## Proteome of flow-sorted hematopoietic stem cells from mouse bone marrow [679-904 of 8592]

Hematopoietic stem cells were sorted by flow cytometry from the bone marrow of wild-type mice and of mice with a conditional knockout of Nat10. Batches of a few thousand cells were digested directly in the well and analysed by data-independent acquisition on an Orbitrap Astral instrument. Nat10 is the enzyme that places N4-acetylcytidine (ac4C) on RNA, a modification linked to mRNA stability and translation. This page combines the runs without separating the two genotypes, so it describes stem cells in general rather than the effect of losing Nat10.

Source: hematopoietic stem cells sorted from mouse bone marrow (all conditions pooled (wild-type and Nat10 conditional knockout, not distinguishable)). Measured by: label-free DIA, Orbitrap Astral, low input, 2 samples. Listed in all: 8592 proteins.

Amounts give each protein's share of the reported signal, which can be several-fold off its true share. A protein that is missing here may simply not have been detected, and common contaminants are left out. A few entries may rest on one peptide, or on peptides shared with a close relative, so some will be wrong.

| gene | accession | amount (%) |
| --- | --- | --- |
| Coro7 | Q9D2V7 | 0.03 |
| Nup62 | Q63850 | 0.03 |
| Dbnl | Q62418 | 0.03 |
| Arl1 | P61211 | 0.03 |
| Rprd1b | Q9CSU0 | 0.03 |
| Sqor | Q9R112 | 0.03 |
| Psip1 | Q99JF8 | 0.03 |
| Rcn1 | Q05186 | 0.03 |
| Top2a | Q01320 | 0.03 |
| Tmem43 | Q9DBS1 | 0.03 |
| Ndufb5 | Q9CQH3 | 0.03 |
| Ola1 | Q9CZ30 | 0.03 |
| Ifitm3 | Q9CQW9 | 0.03 |
| Rps17 | P63276 | 0.03 |
| Gmps | Q3THK7 | 0.03 |
| Snx2 | Q9CWK8 | 0.03 |
| Impdh2 | P24547 | 0.03 |
| Rab35 | Q6PHN9 | 0.03 |
| Stim1 | P70302 | 0.03 |
| Stat5b | P42232 | 0.03 |
| Pgls | Q9CQ60 | 0.029 |
| Smarcb1 | Q9Z0H3 | 0.029 |
| Anp32e | P97822 | 0.029 |
| Tuba4a | P68368 | 0.029 |
| Mtdh | Q80WJ7 | 0.029 |
| Rpl10 | Q6ZWV3 | 0.029 |
| Etfa | Q99LC5 | 0.029 |
| Nfic | P70255 | 0.029 |
| Vwa5a | Q99KC8 | 0.029 |
| Ptprc | P06800 | 0.029 |
| Lgals9 | O08573 | 0.029 |
| Rbm8a | Q9CWZ3 | 0.029 |
| Top1 | Q04750 | 0.029 |
| Siglec1 | Q62230 | 0.029 |
| Rasip1 | Q3U0S6 | 0.029 |
| Erlin1 | Q91X78 | 0.029 |
| Esd | Q9R0P3 | 0.029 |
| Abce1 | P61222 | 0.029 |
| Acadvl | P50544 | 0.029 |
| Snx5 | Q9D8U8 | 0.029 |
| Fkbp5 | Q64378 | 0.029 |
| Pcnp | Q6P8I4 | 0.029 |
| Cpne3 | Q8BT60 | 0.029 |
| ENSEMBL:ENSBTAP00000014147 | ENSEMBL:ENSBTAP00000014147 | 0.029 |
| Cpt2 | P52825 | 0.029 |
| Psmd6 | Q99JI4 | 0.028 |
| Skp1 | Q9WTX5 | 0.028 |
| Rpl37a | P61514 | 0.028 |
| Cnih4 | Q9CX13 | 0.028 |
| Anxa1 | P10107 | 0.028 |
| Dkc1 | Q9ESX5 | 0.028 |
| Preb | Q9WUQ2 | 0.028 |
| Supt5h | O55201 | 0.028 |
| Eif3a | P23116 | 0.028 |
| Psmd7 | P26516 | 0.028 |
| Prune2 | Q52KR3 | 0.028 |
| Sf1 | Q64213 | 0.028 |
| Cd44 | P15379 | 0.028 |
| Scin | Q60604 | 0.028 |
| Septin2 | P42208 | 0.028 |
| Cad | B2RQC6 | 0.028 |
| Psmd14 | O35593 | 0.028 |
| Psat1 | Q99K85 | 0.028 |
| Mthfd1l | Q3V3R1 | 0.028 |
| Rps15 | P62843 | 0.028 |
| Mapre1 | Q61166 | 0.028 |
| Pgrmc1 | O55022 | 0.028 |
| Dnajc8 | Q6NZB0 | 0.028 |
| Bcat2 | O35855 | 0.028 |
| Dpm3 | Q9D1Q4 | 0.028 |
| Sf3a1 | Q8K4Z5 | 0.028 |
| Luc7l | Q9CYI4 | 0.028 |
| Ndufv1 | Q91YT0 | 0.028 |
| Hba | P01942 | 0.028 |
| Vamp5 | Q9Z2P8 | 0.028 |
| Stx12 | Q9ER00 | 0.028 |
| Apmap | Q9D7N9 | 0.028 |
| Tmx3 | Q8BXZ1 | 0.028 |
| Sumo1 | P63166 | 0.027 |
| Snx3 | O70492 | 0.027 |
| Wdr1 | O88342 | 0.027 |
| Sec61b | Q9CQS8 | 0.027 |
| Adsl | P54822 | 0.027 |
| Cnn3 | Q9DAW9 | 0.027 |
| Gimap4 | Q99JY3 | 0.027 |
| Rab32 | Q9CZE3 | 0.027 |
| Dazap1 | Q9JII5 | 0.027 |
| Psmd12 | Q9D8W5 | 0.027 |
| Pitrm1 | Q8K411 | 0.027 |
| Hsd17b11 | Q9EQ06 | 0.027 |
| Eif3i | Q9QZD9 | 0.027 |
| Puf60 | Q3UEB3 | 0.027 |
| Cox6b1 | P56391 | 0.027 |
| Lims1 | Q99JW4 | 0.027 |
| Ctbp1 | O88712 | 0.027 |
| Nnt | Q61941 | 0.027 |
| Cpox | P36552 | 0.027 |
| Atp5pf | P97450 | 0.027 |
| Rbm25 | B2RY56 | 0.027 |
| Son | Q9QX47 | 0.027 |
| Znf207 | Q9JMD0 | 0.027 |
| Rnpep | Q8VCT3 | 0.027 |
| Nars1 | Q8BP47 | 0.027 |
| Atf1 | P81269 | 0.027 |
| Acly | Q91V92 | 0.027 |
| Nsf | P46460 | 0.027 |
| Pak2 | Q8CIN4 | 0.027 |
| Nherf1 | P70441 | 0.027 |
| Suclg2 | Q9Z2I8 | 0.027 |
| Smap2 | Q7TN29 | 0.027 |
| Gnaq | P21279 | 0.026 |
| Ctsa | P16675 | 0.026 |
| Sec31a | Q3UPL0 | 0.026 |
| Eif3d | O70194 | 0.026 |
| Cox5a | P12787 | 0.026 |
| Marcks | P26645 | 0.026 |
| Psmd2 | Q8VDM4 | 0.026 |
| Arglu1 | Q3UL36 | 0.026 |
| Zyx | Q62523 | 0.026 |
| Cyp20a1 | Q8BKE6 | 0.026 |
| Comtd1 | Q8BIG7 | 0.026 |
| Tfam | P40630 | 0.026 |
| Nup210 | Q9QY81 | 0.026 |
| Cpsf7 | Q8BTV2 | 0.026 |
| Ergic1 | Q9DC16 | 0.026 |
| Lpcat3 | Q91V01 | 0.026 |
| Pld3 | O35405 | 0.026 |
| Pgm2 | Q7TSV4 | 0.026 |
| Mtch1 | Q791T5 | 0.026 |
| Hmga1 | P17095 | 0.026 |
| Eny2 | Q9JIX0 | 0.026 |
| Man2b2 | O54782 | 0.026 |
| Cndp2 | Q9D1A2 | 0.026 |
| Dnaja1 | P63037 | 0.026 |
| Dnaja2 | Q9QYJ0 | 0.026 |
| Psmc5 | P62196 | 0.026 |
| Fam98b | Q80VD1 | 0.026 |
| Hnrnph2 | P70333 | 0.026 |
| Ube2k | P61087 | 0.026 |
| Srsf10 | Q9R0U0 | 0.025 |
| Aifm1 | Q9Z0X1 | 0.025 |
| Snrpa | Q62189 | 0.025 |
| Dhcr7 | O88455 | 0.025 |
| Lgals1 | P16045 | 0.025 |
| Ap2a1 | P17426 | 0.025 |
| Hibch | Q8QZS1 | 0.025 |
| Etf1 | Q8BWY3 | 0.025 |
| Nup98 | Q6PFD9 | 0.025 |
| Gpx1 | P11352 | 0.025 |
| Ndufa8 | Q9DCJ5 | 0.025 |
| Nans | Q99J77 | 0.025 |
| Gpd2 | Q64521 | 0.025 |
| Eif3b | Q8JZQ9 | 0.025 |
| Psmd5 | Q8BJY1 | 0.025 |
| Hm13 | Q9D8V0 | 0.025 |
| Prkar2b | P31324 | 0.025 |
| Atox1 | O08997 | 0.025 |
| Psme2 | P97372 | 0.024 |
| Uggt1 | Q6P5E4 | 0.024 |
| Jakmip3 | Q5DTN8 | 0.024 |
| Arl6ip5 | Q8R5J9 | 0.024 |
| Tspo | P50637 | 0.024 |
| Mfsd10 | Q9D2V8 | 0.024 |
| ENSEMBL:ENSBTAP00000031900 | ENSEMBL:ENSBTAP00000031900 | 0.024 |
| Il16 | O54824 | 0.024 |
| Chmp4b | Q9D8B3 | 0.024 |
| Grhpr | Q91Z53 | 0.024 |
| Man2b1 | O09159 | 0.024 |
| Ybx1 | P62960 | 0.024 |
| Arf6 | P62331 | 0.024 |
| Ufm1 | P61961 | 0.024 |
| Eif4g1 | Q6NZJ6 | 0.024 |
| Dtymk | P97930 | 0.024 |
| Eprs1 | Q8CGC7 | 0.024 |
| Lypla1 | P97823 | 0.024 |
| Ndufs3 | Q9DCT2 | 0.024 |
| Atad3a | Q925I1 | 0.024 |
| Acp5 | Q05117 | 0.024 |
| Ube2m | P61082 | 0.024 |
| Kctd12 | Q6WVG3 | 0.024 |
| Acad9 | Q8JZN5 | 0.024 |
| Myo1c | Q9WTI7 | 0.024 |
| Ldha | P06151 | 0.024 |
| Anxa4 | P97429 | 0.024 |
| Copb2 | O55029 | 0.024 |
| Nop2 | Q922K7 | 0.024 |
| Ndufb8 | Q9D6J5 | 0.024 |
| Tmed4 | Q8R1V4 | 0.024 |
| Pygb | Q8CI94 | 0.024 |
| Stt3b | Q3TDQ1 | 0.024 |
| Afg3l2 | Q8JZQ2 | 0.024 |
| Tma7 | Q8K003 | 0.024 |
| Magt1 | Q9CQY5 | 0.024 |
| Mogs | Q80UM7 | 0.023 |
| Atp6v1e1 | P50518 | 0.023 |
| Sord | Q64442 | 0.023 |
| Tor1aip1 | Q921T2 | 0.023 |
| Prkacb | P68181 | 0.023 |
| Nifk | Q91VE6 | 0.023 |
| Apool | Q78IK4 | 0.023 |
| Pdlim1 | O70400 | 0.023 |
| Gstm2 | P15626 | 0.023 |
| Ces2e | Q8BK48 | 0.023 |
| Rnps1 | Q99M28 | 0.023 |
| Dpm1 | O70152 | 0.023 |
| Picalm | Q7M6Y3 | 0.023 |
| Mtch2 | Q791V5 | 0.023 |
| Clta | O08585 | 0.023 |
| Clic4 | Q9QYB1 | 0.023 |
| Psmd1 | Q3TXS7 | 0.023 |
| Arl6ip1 | Q9JKW0 | 0.023 |
| Cept1 | Q8BGS7 | 0.023 |
| Lap3 | Q9CPY7 | 0.023 |
| Eif3e | P60229 | 0.023 |
| Hmgcl | P38060 | 0.023 |
| Ik | Q9Z1M8 | 0.023 |
| Sucla2 | Q9Z2I9 | 0.023 |
| Cstf2 | Q8BIQ5 | 0.023 |
| Ndufa7 | Q9Z1P6 | 0.023 |
| Evi2b | Q8VD58 | 0.023 |
| Cbx5 | Q61686 | 0.023 |
| Gtpbp4 | Q99ME9 | 0.023 |
| Arpc5l | Q9D898 | 0.023 |
| Anks1a | P59672 | 0.023 |
| Cbr1 | P48758 | 0.023 |
| Mad2l1 | Q9Z1B5 | 0.023 |